# Vitis vinifera Prohibitin (VITISV_005691)

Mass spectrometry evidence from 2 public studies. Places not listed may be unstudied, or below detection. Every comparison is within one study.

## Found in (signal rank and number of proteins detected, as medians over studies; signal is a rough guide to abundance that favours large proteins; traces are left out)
* leaf petiole [#240 of 3900 (1 study)]
* leaf petiole (Vitis vinifera with Grapevine red blotch virus) [#280 of 4000 (1 study)]
* leaf [#340 of 2900 (1 study)]
* leaf (Vitis vinifera with Grapevine red blotch virus) [#380 of 3000 (1 study)]
* young leaf [#950 of 2400 (1 study)]
* young leaf (Vitis vinifera with Grapevine red blotch virus) [#990 of 2400 (1 study)]
* berry skin (Vitis vinifera with Vitis berlandieri with Vitis riparia) [#670 of 1000 (1 study)]